## Hydroxymethylglutaryl-CoA synthase, cytoplasmic (Hmgcs1), Mus musculus (entries 1 to 228 of 456)

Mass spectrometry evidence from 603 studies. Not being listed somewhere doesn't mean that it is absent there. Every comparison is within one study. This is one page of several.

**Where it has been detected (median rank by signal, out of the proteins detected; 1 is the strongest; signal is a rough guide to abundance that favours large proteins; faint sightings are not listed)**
  cortical neurons (Mus musculus with West Nile virus); rank 67 of 4800 (1 study)
  neural progenitor cells; rank 98 of 2400 (3 studies, 83 to 310)
  retinal progenitor cells; rank 150 of 4700 (1 study)
  pancreatic cancer organoids; rank 180 of 5100 (1 study)
  cortical neurons; rank 180 of 4900 (9 studies, middle half 170 to 430)
  spinal cord neural stem cells; rank 190 of 5400 (1 study)
  neocortex; rank 210 of 5100 (1 study)
  MutuDC cells; rank 240 of 6400 (1 study)
  head; rank 290 of 5800 (1 study)
  posterior presomitic mesoderm; rank 350 of 7400 (1 study)
  somites; rank 360 of 7500 (1 study)
  anterior presomitic mesoderm; rank 390 of 7500 (1 study)
  CGR8 cells; rank 350 of 6000 (1 study)
  primary neurons; rank 480 of 9200 (1 study)
  sciatic nerve; rank 400 of 5500 (6 studies, 63 to 1000)
  spinal cord stem cell cultures; rank 430 of 4900 (1 study)
  cytotoxic T cells; rank 510 of 6600 (5 studies, 330 to 610)
  T-cell blasts; rank 410 of 4100 (1 study)
  brainstem; rank 380 of 3300 (1 study)
  cortical cultures (Mus musculus with Human alphaherpesvirus 1); rank 420 of 4100 (1 study)
  neural stem cells; rank 400 of 3600 (4 studies, 200 to 900)
  activated B cells; rank 630 of 7800 (2 studies, 310 to 950)
  muscle satellite cells; rank 400 of 2700 (1 study)
  dorsal root ganglion; rank 680 of 7900 (3 studies, 460 to 690)
  cortical cultures; rank 420 of 2700 (2 studies, 380 to 460)
  hippocampal neurons; rank 720 of 7300 (2 studies, 360 to 1100)
  embryo head; rank 730 of 7400 (1 study)
  pre-B cells; rank 480 of 3100 (1 study)
  pluripotent stem cells; rank 740 of 7000 (1 study)
  MEF cells; rank 640 of 5100 (1 study)
  ML-1 cells; rank 750 of 7000 (1 study)
  embryonic stem cells; rank 640 of 5000 (24 studies, middle half 540 to 870)
  CLU177 cells; rank 600 of 4100 (1 study)
  AML12 cells; rank 720 of 5600 (2 studies, 490 to 950)
  E0771 cells; rank 750 of 6000 (1 study)
  Hoxb8 progenitor cells; rank 670 of 4800 (1 study)
  hippocampal slice culture; rank 420 of 1800 (1 study)
  activated T cells; rank 480 of 2300 (1 study)
  embryonic cerebral cortex; rank 800 of 6200 (2 studies, 750 to 860)
  peripheral nerve; rank 580 of 2900 (1 study)
  iKras PDAC cells; rank 770 of 5100 (1 study)
  gastruloids; rank 760 of 5000 (1 study)
  CD8+ T cells; rank 890 of 6700 (14 studies, middle half 620 to 1800)
  inhibitory forebrain neurons; rank 710 of 3800 (1 study)
  C2C12 cells; rank 900 of 6100 (2 studies, 420 to 1400)
  lung adenocarcinoma cells; rank 870 of 5500 (1 study)
  NIH-3T3 cells; rank 800 of 4600 (8 studies, middle half 500 to 1000)
  cultured hippocampal neurons; rank 800 of 4400 (1 study)
  ear dermis; rank 540 of 2000 (1 study)
  tenocytes; rank 960 of 6200 (1 study)
  granulosa cells; rank 690 of 3200 (1 study)
  neuroblastoma tumor; rank 1100 of 8200 (2 studies, 1000 to 1200)
  forebrain excitatory neurons; rank 840 of 4700 (1 study)
  cortical astrocytes; rank 1000 of 6500 (1 study)
  cortico-hippocampal neurons; rank 770 of 3800 (1 study)
  B16-F10 cells; rank 1100 of 7400 (1 study)
  blood plasma; rank 620 of 2400 (1 study)
  activated CD4+ T cells; rank 870 of 4600 (2 studies, 740 to 1000)
  macrophages; rank 1000 of 5500 (2 studies, 910 to 1100)
  kidney medullary cells; rank 880 of 4200 (1 study)
  tail tendon; rank 670 of 2300 (1 study)
  small intestine epithelium; rank 930 of 4200 (2 studies, 550 to 1300)
  midbrain; rank 1000 of 5100 (1 study)
  kidney tubules; rank 1100 of 6100 (2 studies, 960 to 1300)
  liver; rank 1000 of 4800 (85 studies, middle half 760 to 1300)
  Pfa1 cells; rank 930 of 4100 (1 study)
  intestinal organoids; rank 990 of 4600 (3 studies, 650 to 1700)
  MPC3 cells; rank 750 of 2500 (1 study)
  Ba/F3 cells; rank 1100 of 4900 (3 studies, 700 to 1200)
  T cells; rank 1200 of 6800 (2 studies, 580 to 1900)
  embryonic fibroblasts; rank 1100 of 5000 (25 studies, middle half 730 to 1500)
  spermatogonia; rank 1200 of 5900 (2 studies, 900 to 1500)
  lens; rank 850 of 3100 (2 studies, 610 to 1100)
  gastric epithelial cells; rank 1000 of 4400 (1 study)
  stomach; rank 1400 of 7700 (3 studies, 900 to 1500)
  small cell lung cancer cells; rank 1200 of 5700 (1 study)
  J774A.1 cells; rank 1200 of 5900 (1 study)
  Th2 cells; rank 1300 of 7200 (2 studies, 710 to 2000)
  colon (Mus musculus with Citrobacter rodentium); rank 1100 of 4700 (1 study)
  large intestine; rank 1400 of 7300 (1 study)
  jejunum; rank 1200 of 5400 (3 studies, 940 to 2200)
  forebrain; rank 1500 of 7600 (1 study)
  3T3-L1 adipocytes; rank 920 of 3000 (1 study)
  cortical projection neurons; rank 640 of 1400 (1 study)
  cerebellum; rank 1400 of 6300 (6 studies, 530 to 2800)
  pancreatic epithelial cells; rank 1300 of 5400 (1 study)
  morula; rank 1100 of 4300 (2 studies, 940 to 1300)
  Paneth cells; rank 1200 of 4600 (1 study)
  C2C12 myoblasts; rank 720 of 1700 (1 study)
  NSC-34 cells; rank 1400 of 6300 (1 study)
  natural killer cells; rank 1200 of 4600 (2 studies, 750 to 1600)
  kidney; rank 1300 of 5200 (23 studies, middle half 1100 to 1600)
  cortical GFP-negative cells; rank 1100 of 3900 (2 studies, 1000 to 1200)
  MII oocytes; rank 1300 of 5200 (3 studies, 1300 to 3500)
  gonadal adipose tissue; rank 1400 of 6400 (1 study)
  hematopoietic progenitor cells; rank 1500 of 6600 (1 study)
  MH22a cells; rank 1400 of 6300 (1 study)
  activated splenocytes; rank 1300 of 5000 (1 study)
  mixed forebrain culture; rank 1100 of 3300 (1 study)
  mini-oocytes; rank 1500 of 6000 (1 study)
  N9 microglia; rank 1500 of 6300 (1 study)
  Paneth cells (Mus musculus with Salmonella enterica); rank 1300 of 4600 (1 study)
  small intestine; rank 1500 of 6000 (2 studies, 1300 to 1700)
  embryo; rank 1400 of 5400 (2 studies, 720 to 2100)
  B16 cells; rank 1400 of 5600 (1 study)
  immortalized macrophages; rank 1300 of 4900 (1 study)
  Hoxb8-FL cells; rank 980 of 2600 (1 study)
  Pfa1 embryonic fibroblasts; rank 840 of 1900 (1 study)
  4-cell embryo; rank 870 of 2000 (3 studies, 650 to 1000)
  ventral tegmental area; rank 1100 of 3200 (1 study)
  immortalized bone marrow-derived macrophages; rank 1400 of 5100 (3 studies, 1100 to 2000)
  testis; rank 1500 of 5900 (7 studies, 810 to 2400)
  frontal cortex; rank 1500 of 5400 (2 studies, 770 to 2100)
  1-cell embryo; rank 990 of 2500 (1 study)
  back skin dermis; rank 870 of 1900 (1 study)
  8-cell embryo; rank 1300 of 3900 (2 studies, 1100 to 1400)
  ovary; rank 1700 of 6900 (2 studies, 640 to 2700)
  ileum; rank 1300 of 3800 (2 studies, 860 to 1700)
  colon; rank 1300 of 3900 (9 studies, middle half 1100 to 1700)
  skin; rank 1100 of 2600 (4 studies, 390 to 1600)
  2-cell embryo; rank 900 of 1800 (2 studies, 790 to 1000)
  intestinal epithelial cells; rank 1800 of 7300 (1 study)
  nucleus accumbens; rank 1500 of 5400 (1 study)
  mast cells; rank 1700 of 6600 (1 study)
  gonadal white adipocytes; rank 1900 of 7600 (1 study)
  lung fibroblasts; rank 1800 of 7100 (1 study)
  blood progenitor cells; rank 2000 of 8300 (1 study)
  mIMCD-3 cells; rank 1500 of 5100 (2 studies, 1000 to 2100)
  prefrontal cortex; rank 1600 of 5600 (4 studies, 1100 to 1800)
  colon epithelial cells; rank 1700 of 5800 (4 studies, 1200 to 2600)
  γδT17 cells; rank 1700 of 6100 (1 study)
  adipose tissue; rank 1800 of 6500 (1 study)
  BV-2 cells; rank 1700 of 6200 (3 studies, 1500 to 1800)
  dentate gyrus; rank 1500 of 4700 (1 study)
  distal colon; rank 1700 of 6000 (1 study)
  subcutaneous adipose tissue; rank 1800 of 6200 (2 studies, 1500 to 2000)
  cerebral cortex; rank 1700 of 5600 (12 studies, middle half 1200 to 2100)
  CD4+ T cells; rank 1900 of 7100 (6 studies, 1200 to 4000)
  Hepa 1-6 cells; rank 1800 of 6100 (2 studies, 1700 to 1800)
  calvarial osteoblasts; rank 1600 of 4800 (1 study)
  thalamus; rank 2200 of 8800 (1 study)
  lymph node T cells; rank 1900 of 7000 (1 study)
  RAW264.7 cells (Mus musculus with Streptococcus suis); rank 1200 of 2800 (1 study)
  fibroblasts; rank 1900 of 6400 (2 studies, 1800 to 1900)
  cecum; rank 1500 of 4200 (1 study)
  podocytes; rank 2000 of 7400 (1 study)
  colonic mucus; rank 920 of 1500 (1 study)
  pancreatic cancer cells; rank 2000 of 7100 (1 study)
  spinal cord; rank 1400 of 3300 (5 studies, 210 to 1700)
  subcutaneous white adipose tissue; rank 1900 of 6100 (3 studies, 1800 to 3100)
  astrocytes; rank 2000 of 6800 (2 studies, 1700 to 2300)
  bone marrow-derived macrophages; rank 1900 of 6200 (6 studies, 970 to 3400)
  saliva; rank 1300 of 2700 (1 study)
  skeletal muscle; rank 2100 of 7500 (2 studies, 1300 to 2900)
  late 2-cell embryo; rank 1800 of 5200 (2 studies, 980 to 2600)
  IMG microglial cells; rank 2200 of 7700 (2 studies, 1600 to 2800)
  brain; rank 1800 of 5200 (40 studies, middle half 1400 to 2100)
  oocytes and preimplantation embryos; rank 1300 of 2600 (1 study)
  Hoxb8-derived macrophages; rank 1800 of 5100 (2 studies, 1700 to 1900)
  cortex; rank 1600 of 4200 (3 studies, 970 to 1600)
  cultured microglia; rank 2100 of 7000 (1 study)
  hepatocytes; rank 1800 of 5300 (4 studies, 660 to 4400)
  proximal colon; rank 1900 of 5900 (1 study)
  mammary tumor cells; rank 1300 of 2700 (1 study)
  cardiac outflow tract; rank 2000 of 6200 (1 study)
  metaphase II oocytes; rank 1000 of 1600 (1 study)
  cochlea; rank 980 of 1500 (1 study)
  epididymal white adipose tissue; rank 1900 of 5500 (4 studies, 1200 to 2600)
  visceral adipose tissue; rank 2000 of 6300 (2 studies, 1600 to 2400)
  glomerulus; rank 1900 of 5100 (2 studies, 1600 to 2100)
  RIL-175 cells; rank 1100 of 1900 (1 study)
  intestine; rank 2300 of 7800 (2 studies, 2100 to 2500)
  thymus; rank 2300 of 7800 (3 studies, 2100 to 2400)
  CT26 cells; rank 1200 of 2100 (1 study)
  alveolar macrophages; rank 1700 of 4000 (1 study)
  forepaw; rank 1600 of 3500 (1 study)
  suprachiasmatic nucleus; rank 1000 of 1500 (1 study)
  corpus callosum; rank 1900 of 5100 (2 studies, 1500 to 2300)
  Th17 cells; rank 1800 of 4600 (2 studies, 1800 to 1900)
  neural retina; rank 2200 of 6200 (2 studies, 2100 to 2200)
  back skin; rank 1600 of 3600 (1 study)
  blastocyst; rank 1800 of 4300 (4 studies, 1300 to 2700)
  BMA3.1A7 cells; rank 2100 of 5500 (1 study)
  striatum; rank 2200 of 6100 (6 studies, 1100 to 3200)
  skin fibroblasts; rank 2100 of 5400 (1 study)
  hypothalamus; rank 2300 of 6200 (6 studies, 1200 to 3400)
  hippocampus; rank 2000 of 4800 (33 studies, middle half 1600 to 2300)
  pericytes; rank 2100 of 5000 (1 study)
  full-grown oocytes; rank 1700 of 3200 (2 studies, 1400 to 1900)
  colon epithelium (Mus musculus with Citrobacter rodentium); rank 2300 of 6300 (1 study)
  C2C12 myotubes; rank 1800 of 3700 (4 studies, 1200 to 3600)
  lymph node fibroblastic reticular cells; rank 1600 of 2800 (1 study)
  Neuro-2a cells; rank 2500 of 6900 (3 studies, 1100 to 3600)
  bone marrow-derived dendritic cells; rank 1700 of 3200 (1 study)
  cancer-associated fibroblasts; rank 2300 of 5500 (1 study)
  retina; rank 2100 of 4500 (9 studies, middle half 1600 to 2600)
  heart left ventricle; rank 2300 of 5000 (1 study)
  late 1-cell embryo; rank 2400 of 5200 (2 studies, 1200 to 3600)
  pulmonary artery smooth muscle cells; rank 1500 of 2200 (1 study)
  bEnd.3 cells; rank 2500 of 5600 (1 study)
  brown adipose tissue; rank 2400 of 5300 (6 studies, 1400 to 3800)
  lung; rank 2700 of 6800 (10 studies, middle half 1800 to 3800)
  bone marrow-derived dendritic cells (Mus musculus with Murine coronavirus); rank 1700 of 2600 (1 study)
  microglia; rank 2700 of 6200 (2 studies, 1400 to 3900)
  muscle; rank 2000 of 3500 (1 study)
  bone marrow inflammatory monocytes; rank 2800 of 6700 (1 study)
  primary hepatocytes; rank 2400 of 4900 (2 studies, 2100 to 2700)
  primary myoblasts; rank 2500 of 5000 (2 studies, 1300 to 3700)
  lung tumor; rank 2500 of 5000 (2 studies, 2100 to 2800)
  kidney glomerulus; rank 3300 of 8800 (1 study)
  preosteoclasts; rank 2600 of 5600 (1 study)
  bone marrow; rank 3100 of 7600 (2 studies, 2800 to 3400)
  B cells; rank 3000 of 7200 (2 studies, 1500 to 4600)
  GT1-7 cells; rank 2200 of 3700 (1 study)
  soleus muscle; rank 2500 of 4500 (2 studies, 2100 to 2900)
  circle of Willis; rank 2400 of 4000 (1 study)
  fetal liver HSPCs; rank 2300 of 3800 (1 study)
  MIN6 cells; rank 3500 of 8300 (1 study)
  oocytes; rank 2300 of 3700 (3 studies, 1600 to 2400)
  AML cells; rank 2900 of 5600 (1 study)
  NCU10K cells; rank 2300 of 3600 (1 study)
  spermatocytes; rank 3300 of 7000 (1 study)
  quadriceps muscle; rank 2500 of 4000 (1 study)
  heart; rank 3000 of 5500 (7 studies, 1300 to 4100)
  round spermatids; rank 3200 of 6100 (2 studies, 3000 to 3400)
  RAW264.7 cells; rank 3000 of 5500 (2 studies, 2900 to 3200)
  diaphragm; rank 3200 of 6100 (1 study)
  blood myeloid cells; rank 3400 of 6000 (1 study)